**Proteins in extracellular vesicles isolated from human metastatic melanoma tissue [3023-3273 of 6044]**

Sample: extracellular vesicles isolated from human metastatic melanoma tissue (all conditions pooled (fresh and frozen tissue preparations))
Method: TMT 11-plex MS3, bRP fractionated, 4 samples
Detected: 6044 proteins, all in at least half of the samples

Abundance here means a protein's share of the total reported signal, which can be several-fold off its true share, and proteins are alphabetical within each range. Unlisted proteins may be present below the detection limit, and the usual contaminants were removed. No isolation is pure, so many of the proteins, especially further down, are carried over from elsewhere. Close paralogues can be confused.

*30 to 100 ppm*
ABHD6 (Monoacylglycerol lipase ABHD6) | known location: late endosome membrane and lysosome
ACAP2 (Arf-GAP with coiled-coil, ANK repeat and PH domain-containing protein 2) | known location: cell membrane and endosome membrane
ACIN1 (Apoptotic chromatin condensation inducer in the nucleus) | known location: nucleus and nucleoplasm
AGO1 (Protein argonaute-1) | known location: cytoplasm and p-body
AHSG (Alpha-2-HS-glycoprotein) | known location: secreted
ANKRD28 (Serine/threonine-protein phosphatase 6 regulatory ankyrin repeat subunit A) | known location: nucleus and nucleoplasm
ANP32E (Acidic leucine-rich nuclear phosphoprotein 32 family member E) | known location: cytoplasm and nucleus
APAF1 (Apoptotic protease-activating factor 1) | known location: cytoplasm
API5 (Apoptosis inhibitor 5) | known location: nucleus and cytoplasm
APOBEC3G (DNA dC->dU-editing enzyme APOBEC-3G) | known location: cytoplasm and nucleus
APOO (MICOS complex subunit MIC26) | known location: mitochondrion and secreted
ARFIP1 (Arfaptin-1) | known location: Golgi
ARHGAP17 (Rho GTPase-activating protein 17) | known location: membrane and cytoplasm
ARHGAP21 (Rho GTPase-activating protein 21) | known location: Golgi and cell junction
ARID5B (AT-rich interactive domain-containing protein 5B) | known location: nucleus
ARL5B (ADP-ribosylation factor-like protein 5B)
ARMCX1 (Armadillo repeat-containing X-linked protein 1) | known location: mitochondrion
ARMCX2 (Armadillo repeat-containing X-linked protein 2) | known location: mitochondrion
ARVCF (Splicing regulator ARVCF) | known location: cell junction and adherens junction
ASS1 (Argininosuccinate synthase) | known location: cytoplasm and cytosol
ATP5IF1 (ATPase inhibitor, mitochondrial) | known location: mitochondrion
B4GALT4 (Beta-1,4-galactosyltransferase 4) | known location: Golgi and secreted
BDH2 (Dehydrogenase/reductase SDR family member 6) | known location: cytoplasm
BRK1 (Protein BRICK1) | known location: cytoplasm and cytoskeleton
C18orf32 (UPF0729 protein C18orf32) | known location: endoplasmic reticulum and lipid droplet
C2 (Complement C2) | known location: secreted and cell surface
C6 (Complement component C6) | known location: secreted and target cell membrane
CBX3 (Chromobox protein homolog 3) | known location: nucleus
CCNYL1 (Cyclin-Y-like protein 1) | known location: cell membrane
CDK2 (Cyclin-dependent kinase 2) | known location: cytoplasm and cytoskeleton
CFL2 (Cofilin-2) | known location: nucleus and cytoplasm
CLYBL (Citramalyl-CoA lyase, mitochondrial) | known location: mitochondrion
COASY (Bifunctional coenzyme A synthase) | known location: cytoplasm and mitochondrion
COL5A1 (Collagen alpha-1(V) chain) | known location: secreted and extracellular space
COMMD5 (COMM domain-containing protein 5) | known location: cytoplasm and nucleus
COMT (Catechol O-methyltransferase) | known location: cytoplasm and cell membrane
CTBS (Di-N-acetylchitobiase) | known location: lysosome
CTNNBL1 (Beta-catenin-like protein 1) | known location: nucleus and cytoplasm
CTSL (Procathepsin L) | known location: lysosome and apical cell membrane
CYB561A3 (Lysosomal membrane ascorbate-dependent ferrireductase CYB561A3) | known location: late endosome membrane and lysosome
CYFIP2 (Cytoplasmic FMR1-interacting protein 2) | known location: cytoplasm and nucleus
DCAF1 (DDB1- and CUL4-associated factor 1) | known location: cytoplasm and nucleus
DCUN1D5 (DCN1-like protein 5) | known location: nucleus and cytoplasm
DDX54 (ATP-dependent RNA helicase DDX54) | known location: nucleus and nucleolus
DDX60 (Probable ATP-dependent RNA helicase DDX60) | known location: cytoplasm
DEFA1 (Neutrophil defensin 1) | known location: secreted
DHX16 (Pre-mRNA-splicing factor ATP-dependent RNA helicase DHX16) | known location: nucleus and nucleoplasm
DNAJC1 (DnaJ homolog subfamily C member 1) | known location: endoplasmic reticulum and nucleus
DNAJC16 (DnaJ homolog subfamily C member 16) | known location: endoplasmic reticulum
DPY19L4 (Probable C-mannosyltransferase DPY19L4) | known location: membrane
DUSP3 (Dual specificity protein phosphatase 3) | known location: nucleus and cytoplasm
DYNC1LI1 (Cytoplasmic dynein 1 light intermediate chain 1) | known location: cytoplasm and chromosome
DYRK1A (Dual specificity tyrosine-phosphorylation-regulated kinase 1A) | known location: nucleus
EIF2B1 (Translation initiation factor eIF2B subunit alpha) | known location: cytoplasm and cytosol
EIF3K (Eukaryotic translation initiation factor 3 subunit K) | known location: nucleus and cytoplasm
EMC10 (ER membrane protein complex subunit 10) | known location: endoplasmic reticulum and secreted
ERAL1 (GTPase Era, mitochondrial) | known location: mitochondrion
ETHE1 (Persulfide dioxygenase ETHE1, mitochondrial) | known location: cytoplasm and nucleus
F5 (Coagulation factor V) | known location: secreted
FADS1 (Acyl-CoA (8-3)-desaturase) | known location: endoplasmic reticulum and mitochondrion
FAM20A (Pseudokinase FAM20A) | known location: secreted and Golgi
FAM3A (Protein FAM3A) | known location: secreted
FAR2 (Fatty acyl-CoA reductase 2) | known location: peroxisome
FAS (Tumor necrosis factor receptor superfamily member 6) | known location: cell membrane and membrane raft
FBLN2 (Fibulin-2) | known location: secreted and extracellular space
FHIP2A (FHF complex subunit HOOK interacting protein 2A)
FIBP (Acidic fibroblast growth factor intracellular-binding protein) | known location: nucleus and endomembrane system
FUS (RNA-binding protein FUS) | known location: nucleus
GALE (UDP-glucose 4-epimerase)
GBP5 (Guanylate-binding protein 5) | known location: cytoplasmic vesicle membrane and Golgi
GDAP1 (Ganglioside-induced differentiation-associated protein 1) | known location: mitochondrion and cytoplasm
GDE1 (Glycerophosphodiester phosphodiesterase 1) | known location: cell membrane and cytoplasmic vesicle membrane
GLUL (Glutamine synthetase) | known location: cytoplasm and cytosol
GLYR1 (Cytokine-like nuclear factor N-PAC) | known location: nucleus and chromosome
GMPPA (Mannose-1-phosphate guanylyltransferase regulatory subunit alpha) | known location: cytoplasm
GMPPB (Mannose-1-phosphate guanylyltransferase catalytic subunit beta) | known location: cytoplasm
GOLGA3 (Golgin subfamily A member 3) | known location: cytoplasm and Golgi
GOLGB1 (Golgin subfamily B member 1) | known location: Golgi
GPAM (Glycerol-3-phosphate acyltransferase 1, mitochondrial) | known location: mitochondrion
GPR137B (Integral membrane protein GPR137B) | known location: lysosome
GPX3 (Glutathione peroxidase 3) | known location: secreted
GSK3B (Glycogen synthase kinase-3 beta) | known location: cytoplasm and nucleus
GTF2H3 (General transcription factor IIH subunit 3) | known location: nucleus
H2AC21 (Histone H2A type 2-B) | known location: nucleus and chromosome
HDAC2 (Histone deacetylase 2) | known location: nucleus and cytoplasm
HEATR5B (HEAT repeat-containing protein 5B) | known location: cytoplasm and perinuclear region
HMGN4 (High mobility group nucleosome-binding domain-containing protein 4) | known location: nucleus
HNRNPA0 (Heterogeneous nuclear ribonucleoprotein A0) | known location: nucleus
HNRNPDL (Heterogeneous nuclear ribonucleoprotein D-like) | known location: nucleus and cytoplasm
HPS5 (BLOC-2 complex member HPS5) | known location: cytoplasm and cytosol
IDI1 (Isopentenyl-diphosphate Delta-isomerase 1) | known location: peroxisome
IMPDH1 (Inosine-5'-monophosphate dehydrogenase 1) | known location: cytoplasm and nucleus
INPP4B (Inositol polyphosphate 4-phosphatase type II)
INPP5D (Phosphatidylinositol 3,4,5-trisphosphate 5-phosphatase 1) | known location: cytoplasm and cell membrane
IPO8 (Importin-8) | known location: cytoplasm and nucleus
ITPA (Inosine triphosphate pyrophosphatase) | known location: cytoplasm
ITPRIP (Inositol 1,4,5-trisphosphate receptor-interacting protein) | known location: cell membrane and nucleus
KRIT1 (Krev interaction trapped protein 1) | known location: cytoplasm and cytoskeleton
KYAT3 (Kynurenine--oxoglutarate transaminase 3)
LARP4B (La-related protein 4B) | known location: cytoplasm and cytosol
LGMN (Legumain) | known location: lysosome
LHFPL2 (LHFPL tetraspan subfamily member 2 protein) | known location: membrane
LMBRD1 (Lysosomal cobalamin transport escort protein LMBD1) | known location: endoplasmic reticulum and lysosome
LPCAT1 (Lysophosphatidylcholine acyltransferase 1) | known location: endoplasmic reticulum and Golgi
LRCH3 (DISP complex protein LRCH3) | known location: cytoplasm
LRRC40 (Leucine-rich repeat-containing protein 40)
LRRN4CL (LRRN4 C-terminal-like protein) | known location: membrane
MAPRE2 (Microtubule-associated protein RP/EB family member 2) | known location: cytoplasm and cytoskeleton
MARK2 (Serine/threonine-protein kinase MARK2) | known location: cell membrane and cytoplasm
MAZ (Myc-associated zinc finger protein) | known location: nucleus
MBD1 (Methyl-CpG-binding domain protein 1) | known location: nucleus and chromosome
MCM6 (DNA replication licensing factor MCM6) | known location: nucleus and chromosome
MFSD10 (Major facilitator superfamily domain-containing protein 10) | known location: nucleus and cell membrane
MFSD12 (Major facilitator superfamily domain-containing protein 12) | known location: melanosome membrane and lysosome
MGST1 (Microsomal glutathione S-transferase 1) | known location: endoplasmic reticulum and mitochondrion
MIA (Melanoma-derived growth regulatory protein) | known location: secreted
MRPL14 (Large ribosomal subunit protein uL14m) | known location: mitochondrion
MRPL16 (Large ribosomal subunit protein uL16m) | known location: mitochondrion
MRPL21 (Large ribosomal subunit protein bL21m) | known location: mitochondrion
MRPL9 (Large ribosomal subunit protein bL9m) | known location: mitochondrion
MRPS18A (Large ribosomal subunit protein mL66) | known location: mitochondrion
MRPS2 (Small ribosomal subunit protein uS2m) | known location: mitochondrion
MRPS23 (Small ribosomal subunit protein mS23) | known location: mitochondrion
MRPS26 (Small ribosomal subunit protein mS26) | known location: mitochondrion
MRPS30 (Large ribosomal subunit protein mL65) | known location: mitochondrion
MRPS6 (Small ribosomal subunit protein bS6m) | known location: mitochondrion
MSI2 (RNA-binding protein Musashi homolog 2) | known location: cytoplasm
MTSS1 (Protein MTSS 1) | known location: cytoplasm and cytoskeleton
MX1 (Interferon-induced GTP-binding protein Mx1) | known location: cytoplasm and endoplasmic reticulum
MX2 (Interferon-induced GTP-binding protein Mx2) | known location: cytoplasm and nucleus
NADSYN1 (Glutamine-dependent NAD(+) synthetase)
NCF4 (Neutrophil cytosol factor 4) | known location: cytoplasm and cytosol
NDUFA2 (NADH dehydrogenase [ubiquinone] 1 alpha subcomplex subunit 2) | known location: mitochondrion
NDUFC2 (NADH dehydrogenase [ubiquinone] 1 subunit C2) | known location: mitochondrion
NDUFS6 (NADH dehydrogenase [ubiquinone] iron-sulfur protein 6, mitochondrial) | known location: mitochondrion
NF2 (Merlin) | known location: cell projection and filopodium membrane
NID2 (Nidogen-2) | known location: secreted and extracellular space
NMRAL1 (NmrA-like family domain-containing protein 1) | known location: cytoplasm and perinuclear region
NOL7 (U3 small nucleolar RNA-associated protein NOL7) | known location: nucleus and nucleolus
NTPCR (Cancer-related nucleoside-triphosphatase)
NUDT16L1 (Tudor-interacting repair regulator protein) | known location: nucleus
NUDT21 (Cleavage and polyadenylation specificity factor subunit 5) | known location: nucleus and cytoplasm
NUP188 (Nucleoporin NUP188) | known location: nucleus and nuclear pore complex
NUP85 (Nuclear pore complex protein Nup85) | known location: nucleus and nuclear pore complex
ORAI2 (Protein orai-2) | known location: cell membrane
OSBPL3 (Oxysterol-binding protein-related protein 3) | known location: endoplasmic reticulum and cytoplasm
P0DOX2 (Immunoglobulin alpha-2 heavy chain) | known location: secreted and cell membrane
P0DOX7 (Immunoglobulin kappa light chain) | known location: secreted and cell membrane
PARS2 (Probable proline--tRNA ligase, mitochondrial) | known location: mitochondrion
PDCD4 (Programmed cell death protein 4) | known location: nucleus and cytoplasm
PDK1 ([Pyruvate dehydrogenase (acetyl-transferring)] kinase isozyme 1, mitochondrial) | known location: mitochondrion
PEX5 (Peroxisomal targeting signal 1 receptor) | known location: cytoplasm and cytosol
PIK3R1 (Phosphatidylinositol 3-kinase regulatory subunit alpha)
POLDIP2 (Polymerase delta-interacting protein 2) | known location: mitochondrion and nucleus
POLR2C (DNA-directed RNA polymerase II subunit RPB3) | known location: nucleus
POMGNT2 (Protein O-linked-mannose beta-1,4-N-acetylglucosaminyltransferase 2) | known location: endoplasmic reticulum
POMK (Protein O-mannose kinase) | known location: endoplasmic reticulum
PPFIBP1 (Liprin-beta-1) | known location: cytoplasm and cell cortex
PPIH (Peptidyl-prolyl cis-trans isomerase H) | known location: nucleus and cytoplasm
PPM1L (Protein phosphatase 1L) | known location: membrane
PPP5C (Serine/threonine-protein phosphatase 5) | known location: nucleus and cytoplasm
PPP6R3 (Serine/threonine-protein phosphatase 6 regulatory subunit 3) | known location: cytoplasm and nucleus
PRPS1 (Ribose-phosphate pyrophosphokinase 1)
PSMB6 (Proteasome subunit beta type-6) | known location: cytoplasm and nucleus
PSMD4 (26S proteasome non-ATPase regulatory subunit 4)
PTPN2 (Tyrosine-protein phosphatase non-receptor type 2) | known location: endoplasmic reticulum and nucleus
PTPRS (Receptor-type tyrosine-protein phosphatase S) | known location: cell membrane and cell projection
PXYLP1 (2-phosphoxylose phosphatase 1) | known location: Golgi
PYCR1 (Pyrroline-5-carboxylate reductase 1, mitochondrial) | known location: mitochondrion
RAB43 (Ras-related protein Rab-43) | known location: cytoplasmic vesicle and phagosome
RAB8B (Ras-related protein Rab-8B) | known location: cell membrane and cytoplasmic vesicle
RAC2 (Ras-related C3 botulinum toxin substrate 2) | known location: cytoplasm
RAE1 (mRNA export factor RAE1) | known location: cytoplasm and nucleus
RBPJ (Recombining binding protein suppressor of hairless) | known location: nucleus and cytoplasm
RFC2 (Replication factor C subunit 2) | known location: nucleus
RHBDF2 (Inactive rhomboid protein 2) | known location: endoplasmic reticulum and cell membrane
RHOT1 (Mitochondrial Rho GTPase 1) | known location: mitochondrion
RIGI (Antiviral innate immune response receptor RIG-I) | known location: cytoplasm and cell projection
RNF149 (E3 ubiquitin-protein ligase RNF149) | known location: membrane
RPL37 (Large ribosomal subunit protein eL37) | known location: cytoplasm
RPRD1B (Regulation of nuclear pre-mRNA domain-containing protein 1B) | known location: nucleus
SCAMP3 (Secretory carrier-associated membrane protein 3) | known location: membrane
SDR39U1 (Epimerase family protein SDR39U1)
SEC24D (Protein transport protein Sec24D) | known location: cytoplasmic vesicle and copii-coated vesicle membrane
SETX (Probable helicase senataxin) | known location: nucleus and nucleoplasm
SF3B5 (Splicing factor 3B subunit 5) | known location: nucleus
SLC16A6 (Monocarboxylate transporter 7) | known location: basolateral cell membrane
SLC25A32 (Solute carrier family 25 member 32) | known location: mitochondrion
SLC25A40 (Mitochondrial glutathione transporter SLC25A40) | known location: mitochondrion
SLC43A2 (Large neutral amino acids transporter small subunit 4) | known location: cell membrane and basolateral cell membrane
SLCO2B1 (Solute carrier organic anion transporter family member 2B1) | known location: cell membrane and basal cell membrane
SLK (STE20-like serine/threonine-protein kinase) | known location: cytoplasm
SMARCA4 (SWI/SNF-related matrix-associated actin-dependent regulator of chromatin subfamily A member 4) | known location: nucleus
SMARCC2 (SWI/SNF complex subunit SMARCC2) | known location: nucleus
SMARCD1 (SWI/SNF-related matrix-associated actin-dependent regulator of chromatin subfamily D member 1) | known location: nucleus
SMG8 (Nonsense-mediated mRNA decay factor SMG8)
SMPD2 (Sphingomyelin phosphodiesterase 2) | known location: cell membrane
SNRNP40 (U5 small nuclear ribonucleoprotein 40 kDa protein) | known location: nucleus
SPPL3 (Signal peptide peptidase-like 3) | known location: endoplasmic reticulum and Golgi
SQSTM1 (Sequestosome-1) | known location: cytoplasmic vesicle and autophagosome
SRCAP (Helicase SRCAP) | known location: nucleus
SRSF10 (Serine/arginine-rich splicing factor 10) | known location: nucleus and cytoplasm
SRSF7 (Serine/arginine-rich splicing factor 7) | known location: nucleus and cytoplasm
ST6GAL1 (Beta-galactoside alpha-2,6-sialyltransferase 1) | known location: Golgi and secreted
STARD3NL (STARD3 N-terminal-like protein) | known location: late endosome membrane
STIM1 (Stromal interaction molecule 1) | known location: cell membrane and endoplasmic reticulum
STK38 (Serine/threonine-protein kinase 38) | known location: nucleus and cytoplasm
STX11 (Syntaxin-11) | known location: membrane and Golgi
STX18 (Syntaxin-18) | known location: endoplasmic reticulum and Golgi
STXBP5 (Syntaxin-binding protein 5) | known location: cytoplasm and cell membrane
SUPT5H (Transcription elongation factor SPT5) | known location: nucleus
TAPT1 (Transmembrane anterior posterior transformation protein 1 homolog) | known location: cytoplasm and cytoskeleton
TBCE (Tubulin-specific chaperone E) | known location: cytoplasm and cytoskeleton
TCTN2 (Tectonic-2) | known location: membrane and cytoplasm
TECPR2 (Tectonin beta-propeller repeat-containing protein 2)
TFAP2A (Transcription factor AP-2-alpha) | known location: nucleus
THNSL1 (Threonine synthase-like 1)
TIMM10B (Mitochondrial import inner membrane translocase subunit Tim10 B) | known location: mitochondrion
TIMM9 (Mitochondrial import inner membrane translocase subunit Tim9) | known location: mitochondrion
TMEM161A (Transmembrane protein 161A) | known location: membrane
TMEM179B (Transmembrane protein 179B) | known location: membrane
TMEM208 (Transmembrane protein 208) | known location: endoplasmic reticulum
TMEM268 (Transmembrane protein 268) | known location: cell membrane
TMEM41B (Transmembrane protein 41B) | known location: endoplasmic reticulum and endomembrane system
TMEM62 (Transmembrane protein 62) | known location: membrane
TMPPE (Transmembrane protein with metallophosphoesterase domain) | known location: membrane
TOM1 (Target of Myb1 membrane trafficking protein) | known location: cytoplasm and endosome membrane
TPD52L2 (Tumor protein D54)
TRAPPC2L (Trafficking protein particle complex subunit 2-like protein) | known location: cytoplasm and perinuclear region
TRAPPC4 (Trafficking protein particle complex subunit 4) | known location: postsynaptic cell membrane and Golgi
TRMT1L (tRNA (guanine(27)-N(2))-dimethyltransferase) | known location: nucleus and nucleolus
TSPAN14 (Tetraspanin-14) | known location: cell membrane
TTYH3 (Protein tweety homolog 3) | known location: cell membrane
TUBA4A (Tubulin alpha-4A chain) | known location: cytoplasm and cytoskeleton
TXNDC11 (Thioredoxin domain-containing protein 11) | known location: endoplasmic reticulum
TXNDC17 (Thioredoxin domain-containing protein 17) | known location: cytoplasm
TYR (Tyrosinase) | known location: melanosome membrane and melanosome
UACA (Uveal autoantigen with coiled-coil domains and ankyrin repeats) | known location: nucleus and cytoplasm
UBE2N (Ubiquitin-conjugating enzyme E2 N) | known location: nucleus and cytoplasm
UBLCP1 (Ubiquitin-like domain-containing CTD phosphatase 1) | known location: nucleus
UPP1 (Uridine phosphorylase 1)
VAMP8 (Vesicle-associated membrane protein 8) | known location: lysosome and early endosome membrane
VPS4B (Vacuolar protein sorting-associated protein 4B) | known location: late endosome membrane
WDR7 (WD repeat-containing protein 7)
XPNPEP3 (Xaa-Pro aminopeptidase 3) | known location: mitochondrion and cytoplasm
XYLT1 (Xylosyltransferase 1) | known location: Golgi and secreted
YIPF4 (Protein YIPF4) | known location: Golgi
ZFAT (Zinc finger protein ZFAT) | known location: nucleus and cytoplasm
ZFX (Zinc finger X-chromosomal protein) | known location: nucleus
ZNF397 (Zinc finger protein 397) | known location: nucleus and cytoplasm
ZNF638 (Zinc finger protein 638) | known location: nucleus